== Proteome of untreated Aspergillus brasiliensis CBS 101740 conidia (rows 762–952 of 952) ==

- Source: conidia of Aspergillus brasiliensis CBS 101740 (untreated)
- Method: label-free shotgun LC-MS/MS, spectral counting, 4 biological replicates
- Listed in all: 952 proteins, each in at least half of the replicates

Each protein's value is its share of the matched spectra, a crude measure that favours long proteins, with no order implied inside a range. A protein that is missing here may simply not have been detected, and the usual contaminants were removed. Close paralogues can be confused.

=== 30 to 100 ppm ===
- ASPBRDRAFT_112027, Amidohydrolase-related domain-containing protein
- ASPBRDRAFT_112110, NEDD8-activating enzyme E1 regulatory subunit
- ASPBRDRAFT_112243, RCC1-like domain-containing protein
- ASPBRDRAFT_112378, Thiamine thiazole synthase
- ASPBRDRAFT_112444, Nucleoporin NUP37
- ASPBRDRAFT_112454, Zn(2)-C6 fungal-type domain-containing protein
- ASPBRDRAFT_113545, DUF1750-domain-containing protein
- ASPBRDRAFT_114250, PH domain-containing protein
- ASPBRDRAFT_114727, Nicotinate-nucleotide pyrophosphorylase [carboxylating]
- ASPBRDRAFT_115032, Bacterial surface antigen (D15) domain-containing protein
- ASPBRDRAFT_115268, Uncharacterized protein
- ASPBRDRAFT_116277, Actin-related protein 4
- ASPBRDRAFT_116373, GMP synthase [glutamine-hydrolyzing]
- ASPBRDRAFT_116393, Guanine nucleotide-binding protein alpha-2 subunit
- ASPBRDRAFT_116955, Mannosyl-oligosaccharide glucosidase
- ASPBRDRAFT_117292, Uncharacterized protein
- ASPBRDRAFT_117991, Glycogen [starch] synthase
- ASPBRDRAFT_119504, Chromosome disjunction protein 3
- ASPBRDRAFT_120339, Alpha/beta-glucosidase agdC
- ASPBRDRAFT_121319, CENP-V/GFA domain-containing protein
- ASPBRDRAFT_121786, Metal-dependent protein hydrolase
- ASPBRDRAFT_121836, Metallo-beta-lactamase domain-containing protein
- ASPBRDRAFT_122228, Actin cytoskeleton-regulatory complex protein END3
- ASPBRDRAFT_122433, Mitochondrial import inner membrane translocase subunit TIM44
- ASPBRDRAFT_122582, Mitogen-activated protein kinase
- ASPBRDRAFT_122598, E3 ubiquitin-protein ligase
- ASPBRDRAFT_123153, Importin N-terminal domain-containing protein
- ASPBRDRAFT_123195, Cytochrome c oxidase subunit 4, mitochondrial
- ASPBRDRAFT_125145, aspartate transaminase
- ASPBRDRAFT_125251, Histone deacetylase interacting domain-containing protein
- ASPBRDRAFT_126334, Dolichyl-phosphate-mannose--protein mannosyltransferase
- ASPBRDRAFT_126357, Vacuolar import/degradation Vid27 C-terminal domain-containing protein
- ASPBRDRAFT_126986, PRISE-like Rossmann-fold domain-containing protein
- ASPBRDRAFT_127201, Hsp90 chaperone protein kinase-targeting subunit
- ASPBRDRAFT_127215, K Homology domain-containing protein
- ASPBRDRAFT_127426, homocitrate synthase
- ASPBRDRAFT_128102, 60S ribosomal protein L36
- ASPBRDRAFT_128724, Calcium-transporting ATPase
- ASPBRDRAFT_129121, Major facilitator superfamily (MFS) profile domain-containing protein
- ASPBRDRAFT_129665, FAD/NAD(P)-binding domain-containing protein
- ASPBRDRAFT_131500, MTHFR SAM-binding regulatory domain-containing protein
- ASPBRDRAFT_131707, amidophosphoribosyltransferase
- ASPBRDRAFT_132044, Importin N-terminal domain-containing protein
- ASPBRDRAFT_132164, Uncharacterized protein
- ASPBRDRAFT_132203, uS12 prolyl 3,4-dihydroxylase
- ASPBRDRAFT_132236, Proteasome subunit alpha type
- ASPBRDRAFT_133036, Laccase
- ASPBRDRAFT_135941, Malic enzyme
- ASPBRDRAFT_142703, NADH dehydrogenase [ubiquinone] iron-sulfur protein 4, mitochondrial
- ASPBRDRAFT_146199, Uncharacterized protein
- ASPBRDRAFT_149724, Aminomethyltransferase
- ASPBRDRAFT_154052, Isochorismatase-like domain-containing protein
- ASPBRDRAFT_161948, Glutathione S-transferase
- ASPBRDRAFT_167786, EF-hand domain-containing protein
- ASPBRDRAFT_172619, Uroporphyrinogen decarboxylase
- ASPBRDRAFT_177828, Electron transfer flavoprotein-ubiquinone oxidoreductase
- ASPBRDRAFT_177973, T-complex protein 1 subunit zeta
- ASPBRDRAFT_179185, Thioredoxin domain-containing protein
- ASPBRDRAFT_183179, Hydroxybutyrate dehydrogenase
- ASPBRDRAFT_186446, Boletus edulis lectin
- ASPBRDRAFT_186807, 60S ribosomal protein L44
- ASPBRDRAFT_190388, Anoctamin dimerisation domain-containing protein
- ASPBRDRAFT_192017, Farnesyl pyrophosphate synthase
- ASPBRDRAFT_192115, T-complex protein 1 subunit gamma
- ASPBRDRAFT_193474, Glycosyl transferase family 3 domain-containing protein
- ASPBRDRAFT_193510, Cobalamin-independent methionine synthase MetE C-terminal/archaeal domain-containing protein
- ASPBRDRAFT_193635, F-actin-capping protein subunit beta
- ASPBRDRAFT_193761, PSP1 C-terminal domain-containing protein
- ASPBRDRAFT_193947, Hemerythrin-like domain-containing protein
- ASPBRDRAFT_195732, cystathionine gamma-lyase
- ASPBRDRAFT_196115, RRM domain-containing protein
- ASPBRDRAFT_196481, Bromo domain-containing protein
- ASPBRDRAFT_196990, Nucleoporin Nup133/Nup155-like N-terminal domain-containing protein
- ASPBRDRAFT_197581, Short-chain dehydrogenases/reductase
- ASPBRDRAFT_198711, Camp independent regulatory protein
- ASPBRDRAFT_202264, Oxidoreductase
- ASPBRDRAFT_205051, protein disulfide-isomerase
- ASPBRDRAFT_205607, CN hydrolase domain-containing protein
- ASPBRDRAFT_208477, Proteasome subunit beta
- ASPBRDRAFT_209944, UV excision repair protein RAD23
- ASPBRDRAFT_231888, CS domain-containing protein
- ASPBRDRAFT_25073, Uncharacterized protein
- ASPBRDRAFT_26033, Rad21/Rec8-like protein N-terminal domain-containing protein
- ASPBRDRAFT_269395, Nuclear envelope pore membrane protein
- ASPBRDRAFT_271476, GTP-binding protein ypt1
- ASPBRDRAFT_280138, cysteine desulfurase
- ASPBRDRAFT_28138, HhH-GPD domain-containing protein
- ASPBRDRAFT_28791, NADP-dependent oxidoreductase domain-containing protein
- ASPBRDRAFT_29139, Protein HIR
- ASPBRDRAFT_29732, Polarized growth protein Boi2
- ASPBRDRAFT_30023, Dipeptidyl-peptidase V
- ASPBRDRAFT_307817, NADP-dependent oxidoreductase domain-containing protein
- ASPBRDRAFT_31020, Ino eighty subunit 1
- ASPBRDRAFT_31025, Zinc metalloprotease
- ASPBRDRAFT_32868, RNA helicase
- ASPBRDRAFT_33466, RRM domain-containing protein
- ASPBRDRAFT_344574, eIF-2-alpha kinase activator GCN1
- ASPBRDRAFT_34951, Cytochrome P450 monooxygenase
- ASPBRDRAFT_36045, Glycine cleavage system P protein
- ASPBRDRAFT_36148, alpha,alpha-trehalose-phosphate synthase (UDP-forming)
- ASPBRDRAFT_36349, Cytochrome c oxidase polypeptide V
- ASPBRDRAFT_36601, Intimal thickness related receptor IRP domain-containing protein
- ASPBRDRAFT_368215, Dolichyl-diphosphooligosaccharide--protein glycosyltransferase subunit 1
- ASPBRDRAFT_37047, Class E vacuolar protein-sorting machinery protein HSE1
- ASPBRDRAFT_37619, Uncharacterized protein
- ASPBRDRAFT_38929, Uncharacterized protein
- ASPBRDRAFT_39443, DNA-directed RNA polymerase subunit
- ASPBRDRAFT_39489, rRNA 2'-O-methyltransferase fibrillarin
- ASPBRDRAFT_39774, Isocitrate lyase
- ASPBRDRAFT_39781, Uncharacterized protein
- ASPBRDRAFT_40184, Flavodoxin-like domain-containing protein
- ASPBRDRAFT_401909, Uncharacterized protein
- ASPBRDRAFT_402089, SAP domain-containing protein
- ASPBRDRAFT_40289, Uncharacterized protein
- ASPBRDRAFT_40854, anthranilate synthase
- ASPBRDRAFT_41189, E3 ubiquitin-protein ligase listerin
- ASPBRDRAFT_41332, Adenylyl cyclase-associated protein
- ASPBRDRAFT_41383, Choline/carnitine acyltransferase domain-containing protein
- ASPBRDRAFT_41606, Ubiquitin-like domain-containing protein
- ASPBRDRAFT_41762, Band 7 domain-containing protein
- ASPBRDRAFT_42009, Proteasome subunit alpha type
- ASPBRDRAFT_43196, Uncharacterized protein
- ASPBRDRAFT_43283, Vacuolar protein sorting-associated protein 35
- ASPBRDRAFT_43434, Bifunctional cytochrome P450/NADPH--P450 reductase
- ASPBRDRAFT_43453, Threonine synthase
- ASPBRDRAFT_43482, NADH dehydrogenase [ubiquinone] 1 alpha subcomplex subunit 13
- ASPBRDRAFT_43843, ribose-phosphate diphosphokinase
- ASPBRDRAFT_43954, Transmembrane protein 69
- ASPBRDRAFT_44099, Ribophorin II C-terminal domain-containing protein
- ASPBRDRAFT_44216, Sm protein B
- ASPBRDRAFT_44888, Uncharacterized protein
- ASPBRDRAFT_44967, Chorismate synthase
- ASPBRDRAFT_45024, Uncharacterized protein
- ASPBRDRAFT_45261, DUF1348 domain protein
- ASPBRDRAFT_45728, Histone acetyltransferase type B subunit 2
- ASPBRDRAFT_46622, CTP synthase
- ASPBRDRAFT_46741, ABC metal ion transporter
- ASPBRDRAFT_47943, Nuclear pore complex protein An-Nup82
- ASPBRDRAFT_496018, Adenosine 5'-monophosphoramidase HNT1
- ASPBRDRAFT_50121, Succinate dehydrogenase [ubiquinone] iron-sulfur subunit, mitochondrial
- ASPBRDRAFT_50814, Proteasome subunit alpha type
- ASPBRDRAFT_51001, Aspartate-semialdehyde dehydrogenase
- ASPBRDRAFT_51792, Mitochondrial protein Fmp25
- ASPBRDRAFT_526563, LsmAD domain-containing protein
- ASPBRDRAFT_52707, Thioredoxin reductase
- ASPBRDRAFT_52864, Glycogen debranching enzyme
- ASPBRDRAFT_52902, Tubulin alpha chain
- ASPBRDRAFT_53722, Uncharacterized protein
- ASPBRDRAFT_54300, Serine/threonine-protein phosphatase
- ASPBRDRAFT_54884, Dolichyl-diphosphooligosaccharide--protein glycosyltransferase subunit STT3
- ASPBRDRAFT_55307, C-CAP/cofactor C-like domain-containing protein
- ASPBRDRAFT_55882, SAC domain-containing protein
- ASPBRDRAFT_55883, GTP-binding protein ypt5
- ASPBRDRAFT_55940, Cytoskeleton organization protein
- ASPBRDRAFT_56056, Branched-chain-amino-acid aminotransferase
- ASPBRDRAFT_56258, Ceramide-binding protein SVF1
- ASPBRDRAFT_56394, Cell pattern formation-associated protein stuA
- ASPBRDRAFT_567132, Protein CFT1
- ASPBRDRAFT_57050, Ca3427-like PBP 2 domain-containing protein
- ASPBRDRAFT_590302, Thioredoxin peroxidase
- ASPBRDRAFT_59294, Uncharacterized protein
- ASPBRDRAFT_60884, Enoyl reductase (ER) domain-containing protein
- ASPBRDRAFT_61460, Transcription factor BYE1
- ASPBRDRAFT_625046, glucan 1,3-beta-glucosidase
- ASPBRDRAFT_631329, Glycine zipper 2TM domain-containing protein
- ASPBRDRAFT_664628, NADH-cytochrome b5 reductase
- ASPBRDRAFT_678440, FMN hydroxy acid dehydrogenase domain-containing protein
- ASPBRDRAFT_71245, NADH:ubiquinone oxidoreductase 30kDa subunit domain-containing protein
- ASPBRDRAFT_74502, Non-structural maintenance of chromosomes element 4
- ASPBRDRAFT_75128, Plasma membrane ATPase
- ASPBRDRAFT_78135, HAD superfamily hydrolase
- cprA, NADPH--cytochrome P450 reductase
- PIM1, Lon protease homolog, mitochondrial
- SEY1, GB1/RHD3-type G domain-containing protein

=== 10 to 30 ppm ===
- ASPBRDRAFT_119695, Aspartate--tRNA ligase, cytoplasmic
- ASPBRDRAFT_144716, Glutaminase
- ASPBRDRAFT_156958, PSP proline-rich domain-containing protein
- ASPBRDRAFT_167240, Glucose-methanol-choline oxidoreductase N-terminal domain-containing protein
- ASPBRDRAFT_198449, Steroid 5-alpha reductase C-terminal domain-containing protein
- ASPBRDRAFT_199311, Pre-mRNA-splicing factor SYF1
- ASPBRDRAFT_25938, Interferon-related developmental regulator N-terminal domain-containing protein
- ASPBRDRAFT_27243, RRM domain-containing protein
- ASPBRDRAFT_27719, Phosphoribosylaminoimidazole carboxylase
- ASPBRDRAFT_32780, Uncharacterized protein
- ASPBRDRAFT_34423, SnoaL-like domain-containing protein
- ASPBRDRAFT_39709, D-lactate dehydrogenase
- ASPBRDRAFT_42563, Mitochondrial import inner membrane translocase subunit TIM50
- ASPBRDRAFT_43228, ATP-dependent (S)-NAD(P)H-hydrate dehydratase
- ASPBRDRAFT_49867, Cystathionine beta-lyase
- ASPBRDRAFT_51579, Macro domain-containing protein
- ASPBRDRAFT_645498, Vacuolar ATP synthase subunit E